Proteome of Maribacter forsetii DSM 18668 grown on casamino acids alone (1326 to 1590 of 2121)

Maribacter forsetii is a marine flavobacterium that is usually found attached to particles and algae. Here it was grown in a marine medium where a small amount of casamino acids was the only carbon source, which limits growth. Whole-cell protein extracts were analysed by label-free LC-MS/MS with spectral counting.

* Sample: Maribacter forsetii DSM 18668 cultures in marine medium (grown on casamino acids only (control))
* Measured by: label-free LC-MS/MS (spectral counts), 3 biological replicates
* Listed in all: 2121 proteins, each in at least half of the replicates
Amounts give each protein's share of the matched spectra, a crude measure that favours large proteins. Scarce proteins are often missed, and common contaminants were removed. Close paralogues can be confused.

WP_036155516.1 (sialate O-acetylesterase): 170 ppm; WP_036152931.1 (L-threonylcarbamoyladenylate synthase): 170 ppm; WP_036155594.1 (5-dehydro-4-deoxy-D-glucuronate isomerase): 170 ppm; WP_036158302.1 (primosomal protein N'): 160 ppm; WP_036157949.1 (shikimate kinase): 160 ppm; WP_036154096.1 (deoxyribodipyrimidine photo-lyase): 160 ppm; WP_036153604.1 (SAM-dependent chlorinase/fluorinase): 160 ppm; WP_036156904.1 (argininosuccinate lyase): 160 ppm; WP_036152424.1 (type I glyceraldehyde-3-phosphate dehydrogenase): 160 ppm; WP_036155997.1 (pantetheine-phosphate adenylyltransferase): 160 ppm.
WP_036153969.1 (PAS domain-containing sensor histidine kinase): 160 ppm; WP_036154095.1 (DUF6340 family protein): 160 ppm; WP_051941802.1 (outer membrane beta-barrel protein): 160 ppm; WP_036157224.1 (aspartate 1-decarboxylase): 160 ppm; WP_036153325.1 (hypothetical protein): 160 ppm; WP_036154879.1 (HAMP domain-containing sensor histidine kinase): 160 ppm; WP_036155612.1 (alpha-L-fucosidase): 160 ppm; WP_036151145.1 (3'-5' exonuclease): 160 ppm; WP_036151571.1 (aminoacyl-tRNA hydrolase): 160 ppm; WP_036157233.1 (exodeoxyribonuclease III): 160 ppm.
WP_245233066.1 (pantoate--beta-alanine ligase): 160 ppm; WP_036155240.1 (carbon-nitrogen hydrolase family protein): 160 ppm; WP_036156661.1 (flavin reductase family protein): 160 ppm; WP_036157406.1 (tetratricopeptide repeat protein): 160 ppm; WP_036153034.1 (cob(I)yrinic acid a,c-diamide adenosyltransferase): 160 ppm; WP_036153236.1 (GreA/GreB family elongation factor): 160 ppm; WP_036154386.1 (amidohydrolase family protein): 160 ppm; WP_036157066.1 (alanine dehydrogenase): 160 ppm; WP_036153091.1 (TlpA disulfide reductase family protein): 160 ppm; WP_036153186.1 (DUF4272 domain-containing protein): 160 ppm.
WP_027064530.1 (50S ribosomal protein L35): 160 ppm; WP_036152545.1 (prolipoprotein diacylglyceryl transferase): 160 ppm; WP_036154652.1 (phosphotransferase): 160 ppm; WP_036153377.1 (hypothetical protein): 160 ppm; WP_084684716.1 (energy transducer TonB): 160 ppm; WP_036157400.1 (VWA domain-containing protein): 160 ppm; WP_167333093.1 (OmpA family protein): 160 ppm; WP_209435197.1 (DNA phosphorothioation system sulfurtransferase DndC): 160 ppm; WP_027064946.1 (ABC transporter ATP-binding protein): 160 ppm; WP_036155696.1 (AAA family ATPase): 160 ppm.
WP_036154085.1 (DUF493 family protein): 160 ppm; WP_036156824.1 (hydroxymethylglutaryl-CoA reductase, degradative): 160 ppm; WP_036157185.1 (dethiobiotin synthase): 160 ppm; WP_036156254.1 (ribosome small subunit-dependent GTPase A): 160 ppm; WP_036153743.1 (hypothetical protein): 160 ppm; WP_036154145.1 (TonB-dependent receptor): 160 ppm; WP_036154844.1 (ATP-binding protein): 160 ppm; WP_036151984.1 (2-amino-4-hydroxy-6-hydroxymethyldihydropteridine diphosphokinase): 160 ppm; WP_245233036.1 (amidohydrolase family protein): 160 ppm; WP_036155398.1 (vanadium-dependent haloperoxidase): 160 ppm.
WP_036151578.1 (DNA cytosine methyltransferase): 160 ppm; WP_036154262.1 (VWA domain-containing protein): 160 ppm; WP_036156690.1 (AraC family transcriptional regulator): 160 ppm; WP_036152534.1 (ATP-binding cassette domain-containing protein): 160 ppm; WP_036153106.1 (dihydrodipicolinate synthase family protein): 160 ppm; WP_036151546.1 (16S rRNA (adenine(1518)-N(6)/adenine(1519)-N(6))-dimethyltransferase RsmA): 160 ppm; WP_036155557.1 (thiamine pyrophosphate-binding protein): 160 ppm; WP_036153899.1 (biotin-dependent carboxyltransferase family protein): 160 ppm; WP_036152668.1 (SDR family oxidoreductase): 160 ppm; WP_036156198.1 (ribosome biogenesis GTP-binding protein YihA/YsxC): 160 ppm.
WP_036155892.1 (MOSC domain-containing protein): 160 ppm; WP_036157499.1 (PD-(D/E)XK nuclease family protein): 160 ppm; WP_036152851.1 (quinone-dependent dihydroorotate dehydrogenase): 160 ppm; WP_036154027.1 (ABC-F family ATP-binding cassette domain-containing protein): 160 ppm; WP_036153392.1 (HesA/MoeB/ThiF family protein): 160 ppm; WP_036155960.1 (potassium channel protein): 160 ppm; WP_036152412.1 (malate synthase A): 160 ppm; WP_036152146.1 (50S ribosomal protein L29): 160 ppm; WP_036153687.1 (circularly permuted type 2 ATP-grasp protein): 160 ppm; WP_036156748.1 (hypothetical protein): 160 ppm.
WP_036152961.1 (sugar phosphate isomerase/epimerase): 160 ppm; WP_036151453.1 (Zn-dependent hydrolase): 160 ppm; WP_036151669.1 (ribosome maturation factor RimM): 160 ppm; WP_036155464.1 (universal stress protein): 150 ppm; WP_036155468.1 (universal stress protein): 150 ppm; WP_036153735.1 (endonuclease III): 150 ppm; WP_036152228.1 (7-carboxy-7-deazaguanine synthase QueE): 150 ppm; WP_036156771.1 (hypothetical protein): 150 ppm; WP_036156268.1 (prephenate dehydratase): 150 ppm; WP_036154497.1 (FAD-dependent oxidoreductase): 150 ppm.
WP_036154739.1 (type III polyketide synthase): 150 ppm; WP_036152192.1 (arginine deiminase-related protein): 150 ppm; WP_036151469.1 (phosphatase PAP2 family protein): 150 ppm; WP_036154306.1 (glycosyltransferase): 150 ppm; WP_036152525.1 (hypothetical protein): 150 ppm; WP_036156345.1 (ergothioneine biosynthesis protein EgtB): 150 ppm; WP_036156205.1 (DUF6430 domain-containing protein): 150 ppm; WP_036155996.1 (D-alanine--D-alanine ligase): 150 ppm; WP_036154881.1 (dephospho-CoA kinase): 150 ppm; WP_036155072.1 (50S ribosomal protein L34): 150 ppm.
WP_036154395.1 (cold shock domain-containing protein): 150 ppm; WP_036152225.1 (hypothetical protein): 150 ppm; WP_036154356.1 (2-hydroxyacid dehydrogenase): 150 ppm; WP_036154709.1 (hypothetical protein): 150 ppm; WP_036155670.1 (homoserine kinase): 150 ppm; WP_036151127.1 (SufE family protein): 150 ppm; WP_084684731.1 (head GIN domain-containing protein): 150 ppm; WP_036154532.1 (DEAD/DEAH box helicase): 150 ppm; WP_036156474.1 (TPM domain-containing protein): 150 ppm; WP_036157064.1 (zinc metallopeptidase): 150 ppm.
WP_036153684.1 (alpha-E domain-containing protein): 150 ppm; WP_036152051.1 (DUF4136 domain-containing protein): 150 ppm; WP_051941842.1 (hypothetical protein): 150 ppm; WP_036151671.1 (response regulator transcription factor): 150 ppm; WP_036152475.1 (hypothetical protein): 150 ppm; WP_036156397.1 (cell envelope integrity protein TolA): 150 ppm; WP_036150970.1 (SusD/RagB family nutrient-binding outer membrane lipoprotein): 150 ppm; WP_036153226.1 (GreA/GreB family elongation factor): 150 ppm; WP_036156968.1 (hypothetical protein): 150 ppm; WP_036155637.1 (acyl-CoA dehydrogenase family protein): 150 ppm.
WP_036156356.1 (dihydrofolate reductase): 150 ppm; WP_036151958.1 (dodecin family protein): 140 ppm; WP_036155108.1 (amidohydrolase): 140 ppm; WP_036156395.1 (bifunctional folylpolyglutamate synthase/dihydrofolate synthase): 140 ppm; WP_036158410.1 (gluconate 2-dehydrogenase subunit 3 family protein): 140 ppm; WP_036152040.1 (response regulator): 140 ppm; WP_036152589.1 (dihydropteroate synthase): 140 ppm; WP_036152012.1 (isoprenyl transferase): 140 ppm; WP_036155653.1 (HDIG domain-containing protein): 140 ppm; WP_036155804.1 (pirin family protein): 140 ppm.
WP_036154211.1 (hypothetical protein): 140 ppm; WP_036154665.1 (Crp/Fnr family transcriptional regulator): 140 ppm; WP_036156928.1 (alpha-amylase family glycosyl hydrolase): 140 ppm; WP_084684682.1 (helix-turn-helix domain-containing protein): 140 ppm; WP_036154876.1 (tRNA (adenosine(37)-N6)-dimethylallyltransferase MiaA): 140 ppm; WP_036157270.1 (DUF3108 domain-containing protein): 140 ppm; WP_036158258.1 (DUF3347 domain-containing protein): 140 ppm; WP_036156540.1 (hypothetical protein): 140 ppm; WP_036153527.1 (OmpA family protein): 140 ppm; WP_036153627.1 (chorismate-binding protein): 140 ppm.
WP_036155466.1 (universal stress protein): 140 ppm; WP_036150554.1 (HopJ type III effector protein): 140 ppm, seen in 2 of 3; WP_036154820.1 (3-isopropylmalate dehydrogenase): 140 ppm; WP_036155406.1 (MBL fold metallo-hydrolase): 140 ppm, seen in 2 of 3; WP_036153933.1 (patatin-like phospholipase family protein): 130 ppm; WP_245233033.1 (ABC transporter substrate-binding protein): 130 ppm; WP_036154999.1 (SatD family protein): 130 ppm; WP_036153027.1 (hypothetical protein): 130 ppm; WP_036151967.1 (LytTR family DNA-binding domain-containing protein): 130 ppm; WP_036156940.1 (VCBS repeat-containing protein): 130 ppm.
WP_036156842.1 (hypothetical protein): 130 ppm; WP_036153368.1 (transcriptional repressor): 130 ppm; WP_036151973.1 (type IX secretion system membrane protein PorP/SprF): 130 ppm; WP_036156706.1 (membrane protein): 130 ppm; WP_036155326.1 (DUF4442 domain-containing protein): 130 ppm; WP_051941784.1 (imidazole glycerol phosphate synthase subunit HisH): 130 ppm; WP_036151740.1 (DUF4230 domain-containing protein): 130 ppm; WP_036157085.1 (thioredoxin family protein): 130 ppm; WP_051941763.1 (thioredoxin domain-containing protein): 130 ppm; WP_036151981.1 (RNA methyltransferase): 130 ppm.
WP_036156744.1 (efflux RND transporter permease subunit): 130 ppm; WP_036157178.1 (beta-ketoacyl synthase N-terminal-like domain-containing protein): 130 ppm; WP_245233012.1 (DUF6048 family protein): 130 ppm; WP_036152769.1 (DJ-1/PfpI family protein): 130 ppm; WP_036154023.1 (RidA family protein): 130 ppm; WP_036151095.1 (succinate dehydrogenase cytochrome b subunit): 130 ppm; WP_036156235.1 (DNA primase): 130 ppm; WP_036151568.1 (zinc-dependent metalloprotease family protein): 130 ppm; WP_036154130.1 (SGNH/GDSL hydrolase family protein): 130 ppm; WP_036157303.1 (GntR family transcriptional regulator): 130 ppm.
WP_036154098.1 (SDR family oxidoreductase): 130 ppm; WP_036154786.1 (GNAT family N-acetyltransferase): 130 ppm; WP_036152169.1 (30S ribosomal protein S11): 130 ppm; WP_051941796.1 (hypothetical protein): 130 ppm; WP_036153173.1 (DUF2147 domain-containing protein): 130 ppm; WP_036154014.1 (hypothetical protein): 130 ppm; WP_036150510.1 (succinylglutamate desuccinylase/aspartoacylase family protein): 130 ppm; WP_036155402.1 (Crp/Fnr family transcriptional regulator): 130 ppm; WP_036156338.1 (bifunctional nuclease family protein): 130 ppm; WP_036157137.1 (5'-3'-deoxyribonucleotidase): 130 ppm.
WP_036155094.1 (ABC transporter transmembrane domain-containing protein): 130 ppm; WP_036153409.1 (gliding motility-associated peptidyl-prolyl isomerase GldI): 130 ppm; WP_157486422.1 (hypothetical protein): 130 ppm; WP_036158207.1 (NADPH-dependent 2,4-dienoyl-CoA reductase): 130 ppm; WP_036154893.1 (4-hydroxy-tetrahydrodipicolinate synthase): 130 ppm; WP_036156739.1 (hypothetical protein): 130 ppm; WP_051941727.1 (SusC/RagA family TonB-linked outer membrane protein): 130 ppm; WP_036155581.1 (fumarylacetoacetate hydrolase family protein): 130 ppm; WP_245233013.1 (OstA-like protein): 130 ppm; WP_036156009.1 (ribosome silencing factor): 130 ppm.
WP_051941853.1 (Crp/Fnr family transcriptional regulator): 130 ppm; WP_036151042.1 (acyl-CoA thioesterase): 130 ppm; WP_036156630.1 (cupin domain-containing protein): 130 ppm; WP_084684592.1 (tetratricopeptide repeat protein): 130 ppm; WP_036151086.1 (methionine aminotransferase): 130 ppm; WP_036156080.1 (kynureninase): 130 ppm; WP_036155203.1 (DUF547 domain-containing protein): 130 ppm; WP_036151715.1 (LysR family transcriptional regulator): 130 ppm; WP_036156453.1 (glucosaminidase domain-containing protein): 130 ppm; WP_036153414.1 (alkaline phosphatase D family protein): 130 ppm.
WP_036151375.1 (response regulator): 130 ppm; WP_036151707.1 (formimidoylglutamase): 130 ppm; WP_245233023.1 (GntR family transcriptional regulator): 130 ppm; WP_036153219.1 (mechanosensitive ion channel): 130 ppm; WP_036155387.1 (cbb3-type cytochrome c oxidase N-terminal domain-containing protein): 130 ppm; WP_084684704.1 (M20/M25/M40 family metallo-hydrolase): 130 ppm; WP_036155799.1 (DUF58 domain-containing protein): 130 ppm; WP_036155379.1 (Crp/Fnr family transcriptional regulator): 120 ppm, seen in 2 of 3; WP_036152933.1 (hypothetical protein): 120 ppm; WP_036152919.1 (ABC transporter ATP-binding protein): 120 ppm.
WP_036153357.1 (tetratricopeptide repeat protein): 120 ppm; WP_036154719.1 (peptidylprolyl isomerase): 120 ppm; WP_036150758.1 (hypothetical protein): 120 ppm; WP_036157477.1 (ribonuclease H family protein): 120 ppm; WP_036154083.1 (ATP-binding protein): 120 ppm; WP_036154765.1 (dicarboxylate/amino acid:cation symporter): 120 ppm; WP_036151632.1 (glycosyltransferase family 1 protein): 120 ppm; WP_036158024.1 (RluA family pseudouridine synthase): 120 ppm; WP_036154951.1 (diaminopimelate epimerase): 120 ppm; WP_036154302.1 (glyoxylate/hydroxypyruvate reductase A): 120 ppm.
WP_036151631.1 (acyltransferase): 120 ppm; WP_036157832.1 (glucosidase): 120 ppm; WP_036154114.1 (HAD-IIIA family hydrolase): 120 ppm; WP_051941791.1 (DUF5018 domain-containing protein): 120 ppm; WP_036157235.1 (DUF3575 domain-containing protein): 120 ppm; WP_036151143.1 (DUF3124 domain-containing protein): 120 ppm; WP_036156042.1 (type I glyceraldehyde-3-phosphate dehydrogenase): 120 ppm; WP_036153352.1 (shikimate dehydrogenase): 120 ppm; WP_167333126.1 (hypothetical protein): 120 ppm; WP_036152715.1 (LuxR C-terminal-related transcriptional regulator): 120 ppm.
WP_036158779.1 (sigma-54 dependent transcriptional regulator): 120 ppm; WP_036155811.1 (nitronate monooxygenase): 120 ppm; WP_036156466.1 (M23 family metallopeptidase): 120 ppm; WP_036156046.1 (tetraacyldisaccharide 4'-kinase): 120 ppm; WP_036156021.1 (dienelactone hydrolase family protein): 120 ppm; WP_036153977.1 (hypothetical protein): 120 ppm; WP_036155520.1 (FGGY family carbohydrate kinase): 120 ppm; WP_036151360.1 (trehalase family glycosidase): 120 ppm; WP_036156191.1 (penicillin-binding protein): 120 ppm; WP_036153262.1 (hypothetical protein): 120 ppm.
WP_036153397.1 (molybdopterin molybdotransferase MoeA): 120 ppm; WP_036151273.1 (nicotinate (nicotinamide) nucleotide adenylyltransferase): 120 ppm; WP_036155722.1 (histidine phosphatase family protein): 120 ppm; WP_157486408.1 (hypothetical protein): 120 ppm; WP_036156608.1 (ribonuclease activity regulator RraA): 120 ppm; WP_036156806.1 (peptide-methionine (S)-S-oxide reductase MsrA): 120 ppm; WP_036156108.1 (M48 family metalloprotease): 120 ppm; WP_036150799.1 (sodium:proton antiporter): 120 ppm; WP_036153482.1 (RsmD family RNA methyltransferase): 120 ppm; WP_036152222.1 (VOC family protein): 120 ppm.
WP_036150991.1 (DUF5687 family protein): 120 ppm; WP_157486420.1 (phosphatase PAP2 family protein): 120 ppm; WP_036155917.1 (6-carboxytetrahydropterin synthase): 120 ppm; WP_036157855.1 (hypothetical protein): 120 ppm; WP_036155559.1 (NAD(P)H-hydrate epimerase): 120 ppm; WP_036158010.1 (L-serine ammonia-lyase): 120 ppm; WP_036157255.1 (response regulator): 120 ppm; WP_036155826.1 (OsmC family protein): 120 ppm; WP_036155921.1 (type IX secretion system membrane protein PorP/SprF): 120 ppm; WP_036151991.1 (DUF2797 domain-containing protein): 120 ppm.
WP_036151204.1 (DUF3050 domain-containing protein): 120 ppm; WP_036156951.1 (DUF5706 domain-containing protein): 120 ppm; WP_036153991.1 (protein-tyrosine-phosphatase): 120 ppm; WP_036156187.1 (phospho-N-acetylmuramoyl-pentapeptide-transferase): 120 ppm; WP_209435178.1 (3-dehydro-L-gulonate 2-dehydrogenase): 120 ppm; WP_036151566.1 (bifunctional riboflavin kinase/FAD synthetase): 120 ppm; WP_245232992.1 (hypothetical protein): 120 ppm; WP_051941703.1 (Calx-beta domain-containing protein): 120 ppm; WP_036155635.1 (glucose 1-dehydrogenase): 120 ppm; WP_036157293.1 (cystathionine gamma-synthase): 120 ppm.
WP_036157253.1 (response regulator): 120 ppm; WP_036155768.1 (site-specific tyrosine recombinase XerD): 120 ppm; WP_051941829.1 (RidA family protein): 120 ppm; WP_036151391.1 (sigma-70 family RNA polymerase sigma factor): 120 ppm; WP_036156915.1 (mevalonate kinase): 120 ppm.